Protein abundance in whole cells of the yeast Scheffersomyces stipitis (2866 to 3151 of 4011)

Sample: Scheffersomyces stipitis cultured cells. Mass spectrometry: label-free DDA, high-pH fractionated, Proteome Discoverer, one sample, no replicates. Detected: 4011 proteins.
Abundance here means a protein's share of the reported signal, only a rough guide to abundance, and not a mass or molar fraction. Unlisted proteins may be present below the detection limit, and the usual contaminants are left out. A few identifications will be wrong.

gene,accession,protein,share (ppm)
PICST_60162,A3LVR4,RRM domain-containing protein,4.1
PICST_36445,A3LWD6,Inorganic phosphate transporter,4.1
PICST_61747,A3LY57,Endoplasmic reticulum t-SNARE,4.1
PICST_43609,A3LQS4,G domain-containing protein,4.1
PICST_33787,A3M052,JmjC domain-containing protein,4.1
PCD1.2,A3LT43,Phosphopantothenoylcysteine decarboxylase,4.1
PICST_30511,A3LR01,Uncharacterized protein,4.1
PICST_30737,A3LRM0,Peptidyl-tRNA hydrolase,4.1
PRP28,A3LNL1,Pre-mRNA-splicing ATP-dependent RNA helicase PRP28,4.1
MNR2,A3LSR3,Manganese resistance protein MNR2,4.1
PICST_31146,A3LSR7,Uncharacterized protein,4.1
CRL1,A3GFH9,GTP-binding protein (RHO4),4.1
PICST_69050,A3GGL4,Uncharacterized protein,4.1
ACF3,A3LRE0,"Endo-1,3-beta-glucanase",4.1
PICST_31220,A3LSZ0,Elongator complex protein 6,4.1
PICST_68228,A3LYJ2,LIM zinc-binding domain-containing protein,4.1
PICST_77906,A3LU52,Protein BIG1,4.1
PLS1,A3LVQ7,Phospholipid scramblase,4.1
PICST_60679,A3LV06,Phosphatidylglycerophosphatase,4.1
TFB2,A3LP82,RNA polymerase II transcription factor B subunit 2,4
PICST_31230,A3LSZ9,Vacuolar membrane protein,4
PICST_55245,A3LPU4,Nuclear control of ATPase protein 2,4
PICST_51082,A3GGE2,Oxidoreductase-like domain-containing protein,4
XDJ1,A3LZF6,DnaJ subfamily A member,4
PICST_45012,A3LTF1,PINc domain-containing protein,4
SRB2,A3GGE8,Mediator of RNA polymerase II transcription subunit 20,4
CDC5,A3LX94,Serine/threonine-protein kinase,4
KEX1,A3LWF4,Carboxypeptidase B-like processing protease,4
LUC7,A3LSU0,Yeast U1 snRNP protein,4
MDM35,A3GG82,Mitochondrial Distribution and Morphology,4
UFD4,A3LXR1,Ubiquitin--protein ligase,4
ALD6,A3GF71,Mitochondrial aldehyde dehydrogenase,3.9
PICST_33949,A3M0L4,Threonylcarbamoyl-AMP synthase,3.9
PICST_79777,A3M0M6,Aa_trans domain-containing protein,3.9
KHA1,A3LRD7,K(+)/H(+) antiporter,3.9
PICST_54310,A3LMV7,Uncharacterized protein,3.9
PICST_70448,A3LQB8,Protein-tyrosine-phosphatase,3.9
PICST_47649,A3LWV3,Ribosomal RNA-processing protein 17,3.9
HAP1.1,A3GGC3,Fungal transcriptional regulatory protein,3.9
PICST_31247,A3LT12,SWR1-complex protein 3,3.9
PICST_33983,A3M0P6,Uncharacterized protein,3.9
PICST_30592,A3LR79,EKC/KEOPS complex subunit GON7,3.9
PICST_34859,A3LNA2,Thioesterase,3.9
TVP23,A3LRT4,Golgi apparatus membrane protein TVP23,3.9
PICST_59020,A3LUI2,USP domain-containing protein,3.8
HEM14,A3LPR7,Protoporphyrinogen oxidase,3.8
EFM7,A3M0C6,Protein N-terminal and lysine N-methyltransferase EFM7,3.8
YHN8,A3GFY5,Predicted G-protein coupled receptor,3.8
PICST_58899,A3LSV0,Conserved oligomeric Golgi complex subunit 8,3.8
RLM1,A3GGD2,Transcription factor of the MADS box family,3.8
PFS2,A3GFN3,Polyadenylation factor I subunit 2,3.8
PICST_30772,A3LRQ4,Basic helix-loop-helix transcription factor,3.8
SYS1,A3LSN4,Integral membrane protein,3.8
SCW11,A3LVG9,Family 17 glucosidase SCW11 (Soluble cell wall protein 11),3.8
DYHC,A3LZU2,"Dynein heavy chain, cytosolic (DYHC)",3.8
PICST_60357,A3LVZ5,Uncharacterized protein,3.8
PICST_47978,A3LXE8,Vacuolar protein sorting protein 66,3.8
AIM11,A3LP48,Altered inheritance of mitochondria protein 11,3.8
ARN1,A3LTX3,Iron-siderophore transporter,3.8
PICST_52710,A3GH00,Uncharacterized protein,3.8
ARH1,A3GG79,Mitochondrial protein,3.8
PICST_44069,A3LSM1,Uncharacterized protein,3.8
MIG1,A3LVN8,Transcription factor involved in glucose repression,3.7
PICST_33173,A3LYH3,mRNA export factor GLE1,3.7
PICST_81572,A3LQL3,Uncharacterized protein,3.7
CTA8,A3LRV1,Heat shock transcription factor,3.7
GYP7,A3LY82,GTPase activating protein,3.7
PICST_67576,A3LTN6,Uncharacterized protein,3.7
HMP1,A3LPI3,Microtubule-associated protein (MAP),3.7
PICST_58842,A3LUF8,Methyltransferase type 11 domain-containing protein,3.7
PICST_41328,A3LNW7,Uncharacterized protein,3.7
PICST_30191,A3LQ54,Uncharacterized protein,3.7
PICST_61171,A3LW22,Tr-type G domain-containing protein,3.7
HIR1,A3LMX8,Protein HIR,3.7
PICST_31520,A3LTT2,Uncharacterized protein,3.7
MBT1,A3GFW0,MADS box transcription factor,3.7
PICST_62274,A3LX07,Chromosome transmission fidelity protein 8,3.7
PICST_28281,A3GFK6,Kinetochore protein mis13,3.7
KKR1,A3LRR1,Ca2+/calmodulin-dependent protein kinase,3.6
PICST_47518,A3LVU3,Mo25-like protein,3.6
PICST_54133,A3LPA0,Spindle pole body component,3.6
GBO1,A3LY61,"Gamma-butyrobetaine dioxygenase (Gamma-butyrobetaine,2-oxoglutarate dioxygenase) (Gamma-butyrobetaine hydroxylase) (Gamma-BBH)",3.6
YAK2,A3LW51,"Serine-threonine protein kinase, PKA suppressor",3.6
PICST_47700,A3LXW0,N-acetyltransferase domain-containing protein,3.6
EKI1,A3LWI2,Ethanolamine kinase,3.6
PICST_50785,A3LZQ2,Uncharacterized protein,3.6
PICST_29226,A3GI56,DASH complex subunit DAD1,3.6
PICST_60470,A3LV24,Uncharacterized protein,3.6
PICST_61783,A3LY47,Ubiquitin fusion degradation protein,3.6
PICST_60045,A3LV84,25S rRNA (Uridine(2843)-N(3))-methyltransferase,3.5
PICST_56130,A3LQ21,YMC020W-like alpha/beta hydrolase domain-containing protein,3.5
PICST_30782,A3LRR3,Uncharacterized protein,3.5
PICST_31254,A3LT19,Uncharacterized protein,3.5
YSR3,A3GFI0,Yeast Sphingolipid Resistance protein,3.5
PICST_89789,A3LVJ9,Mitochondrial fusion and transport protein UGO1,3.5
TPS3,A3LWA1,"Alpha,alpha-trehalose-phosphate synthase, regulatory subunit",3.5
PICST_73482,A3LXI0,DASH complex subunit SPC19,3.5
PICST_36794,A3LY51,mRNA poyadenylation and turnover,3.5
PICST_61902,A3LXB3,GDP GTP exchange factor,3.5
P08758ups,P08758ups,Annexin A5 (Chain 2-320),3.5
EFM4,A3LW39,Protein-lysine N-methyltransferase EFM4,3.5
PICST_29282,A3GIB0,Uncharacterized protein,3.5
PICST_62378,A3LY08,Transcription elongation factor 1 homolog,3.5
HSR1,A3LNQ6,Heat-shock related protein,3.5
MAK32,A3LRD6,Protein necessary for structural stability of L-A double-stranded RNA-containing particles,3.5
HSM3,A3LY92,DNA mismatch repair protein HSM3,3.5
PICST_68415,A3LZQ6,Uncharacterized protein,3.5
NCS6,A3GGB3,Cytoplasmic tRNA 2-thiolation protein 1,3.5
GLY1,A3M014,Threonine aldolase,3.5
PICST_31723,A3LUD0,Asp/Glu racemase,3.5
MTM1,A3GFX4,"Membrane transporter, Mitochondrial Carrier Family",3.5
PICST_32266,A3LVW4,Uncharacterized protein,3.5
PICST_61082,A3LVB2,SAP30_Sin3_bdg domain-containing protein,3.5
PICST_55340,A3LPS2,Arginine methyltransferase-interacting RING finger protein,3.5
NGL2,A3LTG9,RNA exonuclease NGL2 (Carbon catabolite repressor protein 4 homolog),3.4
PICST_26987,A3LY06,Putative vacuolar sorting protein,3.4
PICST_55534,A3LPC3,Uncharacterized protein,3.4
DAD1,A3LQF3,Highly conserved oxidoreductase,3.4
CAR12,A3LPU2,Arginase,3.4
PICST_44446,A3LT31,Palmitoyl-CoA hydrolase,3.4
ECM5,A3GFU6,Protein involved in cell wall biogenesis and architecture,3.4
PICST_87725,A3LN12,TFIIIC_delta domain-containing protein,3.4
TAF11,A3GH52,Transcription initiation factor TFIID subunit 11 (TBP-associated factor 11) (TBP-associated factor 40 kDa) (P40) (TAFII-40) (TAFII40),3.4
CSM3,A3LW29,Chromosome segregation in meiosis protein 3,3.4
PICST_89595,A3LVB4,WD_REPEATS_REGION domain-containing protein,3.4
PICST_38006,A3GGM6,3'->5' exoribonuclease,3.3
UTAF1,A3GG10,Splicing factor U2AF 23 kDa subunit (U2 auxiliary factor 23 kDa subunit) (U2 snRNP auxiliary factor small subunit) (U2AF23),3.3
PICST_7220,A3LXW7,Uncharacterized protein,3.3
PICST_60505,A3LVW6,methylated diphthine methylhydrolase,3.3
PICST_59773,A3LWC4,PHD-type domain-containing protein,3.3
ARDH,P50167,D-arabinitol 2-dehydrogenase [ribulose-forming],3.3
FST3,A3LPV5,Fungal transcriptional regulatory protein,3.3
YGC9,A3GFP2,rRNA-processing protein,3.3
PICST_62072,A3LYF3,Transcription factor TFIID subunit,3.3
PICST_68393,A3LZK2,"Hypothetical beta-1,6-N-acetylglucosaminyltransferase, contains WSC domain",3.3
PICST_65784,A3LVQ8,Ubiquitin carboxyl-terminal hydrolase,3.3
ARG2,A3GG03,"Amino-acid acetyltransferase, mitochondrial",3.3
HIR3,A3GEV5,Regulator of histone transcription,3.3
PICST_32818,A3LXH6,Uncharacterized protein,3.3
PICST_52660,A3GF33,U2 small nuclear ribonucleoprotein A',3.3
PICST_51697,A3GGS2,Peptide-methionine (R)-S-oxide reductase,3.3
PICST_36727,A3LXR7,Uncharacterized protein,3.2
PICST_64253,A3LZQ1,Uncharacterized protein,3.2
CDC15,A3GG46,Protein kinase potentially involved in septation during cytokinesis,3.2
SPT23,A3LW74,SPT3 Dosage dependent suppressor of Ty-induced promoter mutations-like protein,3.2
CDC16,A3GF78,Anaphase-promoting complex component,3.2
FST13,A3LZT2,Fungal transcriptional regulatory protein,3.2
PICST_29930,A3LPF6,Peptidase A1 domain-containing protein,3.2
PICST_67911,A3LW34,Uncharacterized protein,3.2
PICST_29284,A3GIB2,Uncharacterized protein,3.2
PICST_31403,A3LTG8,Sec20 C-terminal domain-containing protein,3.2
PICST_58094,A3LTC8,Vacuolar protein sorting-associated protein 51 homolog,3.2
PICST_32223,A3LVS0,Uncharacterized protein,3.2
PICST_76305,A3LNT1,LisH domain-containing protein,3.2
GPI12,A3LQA9,N-acetylglucosaminyl phosphatidylinositol de-N-acetylase,3.2
PICST_91178,A3LZC3,JmjC domain-containing protein,3.2
CEM1,A3LZS7,3-oxoacyl-[acyl-carrier-protein] synthase,3.2
SDH5,A3LQM9,Succinate dehydrogenase [ubiquinone] cytochrome b small subunit,3.2
PICST_40944,A3LQ38,Uncharacterized protein,3.2
MPG2,A3GHU9,Probable mannose-1-phosphate guanyltransferase (GTP-mannose-1-phosphate guanylyltransferase) (GDP-mannose pyrophosphorylase),3.2
DAL2,A3LMU8,Allantoinase,3.2
GIM4,A3GFN1,Prefoldin subunit 2,3.2
MSH6,A3GHU7,DNA mismatch repair protein,3.1
PICST_81872,A3LQC7,WD-repeat domain protein,3.1
PICST_54117,A3LNP3,DNA-directed RNA polymerase III subunit RPC9,3.1
PICST_4276,A3LUV7,ATPase expression protein 1,3.1
PICST_68004,A3LWX6,Protein IBD2,3.1
PICST_66879,A3LNQ1,Thioesterase domain-containing protein,3.1
PICST_79927,A3M032,Very-long-chain (3R)-3-hydroxyacyl-CoA dehydratase,3.1
SPO14,A3GHN8,Phospholipase,3.1
PICST_30447,A3LQU1,RNA polymerase II subunit A C-terminal domain phosphatase SSU72,3.1
PICST_34331,A3GGB9,Thioredoxin-like fold domain-containing protein,3.1
ARP6,A3LQA8,Actin-related protein,3.1
SOR4,A3LVP0,Sorbitol dehydrogenase,3.1
CTK2,A3LXF5,RNA polymerase II C-terminal domain kinase beta subunit,3.1
PICST_54655,A3LNC5,AB hydrolase-1 domain-containing protein,3.1
PICST_57349,A3LSK0,DNA replication initiation,3.1
PICST_33838,A3M0A2,Protein kinase,3.1
PUT3,A3LWR4,Transcription activator involved in proline utilization potential fungal Zn(2)-Cys(6) binuclear cluster domain,3.1
PICST_34443,A3GGU9,tRNA-5-taurinomethyluridine 2-sulfurtransferase,3.1
PICST_29977,A3LPK4,Uncharacterized protein,3.1
QRI7,A3LSY4,"tRNA N6-adenosine threonylcarbamoyltransferase, mitochondrial",3.1
PICST_56965,A3LS75,E3 ubiquitin-protein ligase PEP5,3
TAO3,A3LP17,Transcriptional activator leucine zipper,3
PICST_28032,A3GEW9,Uncharacterized protein,3
PICST_36080,A3LUF1,Uncharacterized protein,3
PICST_48947,A3LXN3,AAA domain-containing protein,3
PICST_29727,A3LNV8,AB hydrolase-1 domain-containing protein,3
PICST_40463,A3LP74,Ubiquitin-like domain-containing protein,3
PICST_34942,A3LNN4,Regulatory protein,3
ORC1,A3LX69,Origin recognition complex subunit 1,3
PICST_39580,A3GHF5,WD_REPEATS_REGION domain-containing protein,3
PICST_80923,A3GH38,Transcription factor,3
RDS2,A3LP79,Putative Fungal transcriptional regulatory protein,3
PICST_37112,A3LZR1,Serine/threonine-protein phosphatase 2A activator,3
PICST_29841,A3LP68,Spore wall maturation protein DIT1,3
PICST_55521,A3LNC0,Skg3/CAF120-like PH-like domain-containing protein,3
PICST_34276,A3GG42,4HBT domain-containing protein,3
PICST_34851,A3LN93,PITH domain-containing protein,3
FAB1,A3LTF8,Phosphatidylinositol 3-phosphate 5-kinase,3
PICST_62257,A3LWZ6,Leucine-rich repeat-containing protein SOG2,3
TAF12,A3M0B4,Transcription initiation factor TFIID subunit 12 (TBP-associated factor 12) (TBP-associated factor 61 kDa) (TAFII-61) (TAFII61) (TAFII-68) (TAFII68),2.9
P55957ups,P55957ups,BH3-interacting domain death agonist (Chain 1-195),2.9
PICST_28836,A3GH34,Protein-serine/threonine kinase,2.9
PICST_29052,A3GHN9,"Dopa 4,5-dioxygenase",2.9
PICST_63549,A3LYW0,Uncharacterized protein,2.9
CDC123,A3GGF3,Cell division cycle protein 123,2.9
TRS31,A3GI95,Trafficking protein particle complex subunit,2.9
HST2,A3LV83,NAD-dependent protein deacetylase,2.9
PICST_80911,A3GHF3,Elongation of fatty acids protein,2.9
PICST_56016,A3LNG9,2'-phosphotransferase,2.9
OYE3.3,A3GH18,NAPDH dehydrogenase (Old yellow enzyme) (OYE32) (OYE32),2.9
MTR3,A3LQW5,Exosome exoribonuclease,2.9
PICST_31007,A3LSC6,Ribonuclease,2.9
PICST_30187,A3LQ50,Uncharacterized protein,2.9
CRZ1,A3LPW7,"Zf-C2H2 Zinc finger, C2H2 type",2.9
SDT1,A3LVR2,Suppressor of deletion of TFIIS,2.9
PICST_48230,A3LX90,Uncharacterized protein,2.9
PICST_33244,A3LYP0,Metalloendopeptidase activity,2.9
PICST_49400,A3LZB9,WD_REPEATS_REGION domain-containing protein,2.9
SLX4,A3GGG8,Structure-specific endonuclease subunit SLX4,2.9
MSE1,A3LQV1,"Glutamyl-tRNA synthetase, mitochondrial",2.9
RAV1,A3LP23,Regulator of V-ATPase,2.8
PICST_85313,A3LZB3,Rab-GAP TBC domain-containing protein,2.8
PICST_30785,A3LRR6,Uncharacterized protein,2.8
PICST_31437,A3LTK2,"Altered inheritance of mitochondria protein 24, mitochondrial",2.8
P61769ups,P61769ups,Beta-2-microglobulin (Chain 21-119),2.8
PICST_35812,A3LT38,2-(3-amino-3-carboxypropyl)histidine synthase subunit 1,2.8
YMR1,A3LPR3,Myotubularin-related dual specificity phosphatase,2.8
NBP352,A3LMT1,Conserved nucleotide binding protein,2.8
PICST_68501,A3M093,Chromatin modification-related protein EAF7,2.8
HDT2,A3LRJ5,Uncharacterized protein,2.8
PRP21,A3GGD4,Pre-mRNA splicing factor,2.8
TAH13,A3LMT4,NADPH-dependent diflavin oxidoreductase 1,2.8
PIG7,A3M0H7,"Phosphatidylinositol N-acetylglucosaminyltransferase subunit H (Phosphatidylinositol-glycan biosynthesis, class H protein) (PIG-H)",2.8
GAC2,A3GFK0,Regulatory subunit for phosphoprotein phosphatase type 1 (PP-1),2.8
PICST_30954,A3LS80,Uncharacterized protein,2.8
PICST_67944,A3LWD8,Copper-fist domain-containing protein,2.8
PICST_34987,A3LNY3,Peptidyl-prolyl cis-trans isomerase,2.8
PICST_78571,A3LVK8,TFIID and SAGA subunit,2.8
ECM3,A3LUK8,Membrane protein,2.8
BTS1,A3LVI9,Geranylgeranyl diphosphate synthase,2.8
CDC4,A3LV96,"F box protein, for ubiquitin-dependent degradation",2.8
ORC2,A3LW95,Origin recognition complex subunit 2 (Origin recognition complex protein 71 kDa subunit),2.8
PICST_43531,A3LRC1,Kinesin motor domain-containing protein,2.8
PRP5,A3LQ55,Pre-mRNA-processing ATP-dependent RNA helicase PRP5,2.7
MLC2,A3LVF7,Mlc2p,2.7
PICST_42190,A3LQ24,UDG domain-containing protein,2.7
TNA12,A3LVE8,Transporter of Nicotinic Acid,2.7
PICST_42021,A3LNC9,Uncharacterized protein,2.7
PICST_72260,A3LW58,Mitochondrial 15S rRNA processing factor CCM1,2.7
PICST_66618,A3GHI1,Fungal transcriptional regulatory protein,2.7
PICST_45170,A3LTU2,Protein RCR2,2.7
SNU71,A3LRM6,U1 small nuclear ribonucleoprotein component SNU71,2.7
PICST_63964,A3M0I5,J domain-containing protein,2.7
PICST_29233,A3GI62,Peptide N-acetyl-beta-D-glucosaminyl asparaginase amidase A N-terminal domain-containing protein,2.7
MDM10,A3LT10,Mitochondrial distribution and morphology protein 10,2.7
ZRC1,A3LTE1,Zinc-and cadmium resistance protein,2.7
SLC35,A3GEZ9,Putative UDP-galactose transporter,2.7
MSU1,A3LU45,3'-5' RNA exonuclease complex component,2.7
PICST_57599,A3LRS5,Protein SVP26,2.7
USP39,A3LWP4,Ubiquitin specific protease,2.7
PICST_67671,A3LUB3,NAD(P)-binding protein,2.7
PICST_68555,A3M0P8,SSD domain-containing protein,2.7
PICST_28917,A3GHA8,DUF1749-domain-containing protein,2.7
PICST_29649,A3LNN2,Protein kinase,2.7
PRP24,A3LV94,U4/U6 snRNA-associated splicing factor,2.7
PICST_33064,A3LY64,Ubiquitin--protein ligase,2.7
PICST_72128,A3LTX7,TGc domain-containing protein,2.6
SSL2,A3LQY8,DNA helicase,2.6
PICST_49572,A3LZA6,Protein transport protein SFT2,2.6
PICST_83454,A3LSV9,2-(3-amino-3-carboxypropyl)histidine synthase subunit 2,2.6
CMC3,A3LT62,Mitochondrial ADP/ATP carrier protein,2.6
PICST_33231,A3LYM7,DASH complex subunit DUO1,2.6
PICST_29256,A3GI84,Uncharacterized protein,2.6
PICST_41956,A3LQN4,Alkyl transferase,2.6
MSI1,A3LW38,"Chromatin assembly complex, subunit 3",2.6
SIZ1,A3GFG8,Uncharacterized protein,2.6
NTG2,A3LQB2,Endonuclease III homolog,2.6
PICST_82351,A3LQA7,LDB19 domain-containing protein,2.6
PICST_60807,A3LVR8,Sporulation deficiency,2.6
IML1,A3LRB2,Vacuolar membrane-associated protein IML1,2.6
PICST_30039,A3LPQ9,Uncharacterized protein,2.6
PICST_66925,A3LP08,Zn(2)-C6 fungal-type domain-containing protein,2.6
PICST_53898,A3GHR9,Calcium-binding protein NCS-1,2.6
PICST_53923,A3GHG6,Pex24p domain-containing protein,2.6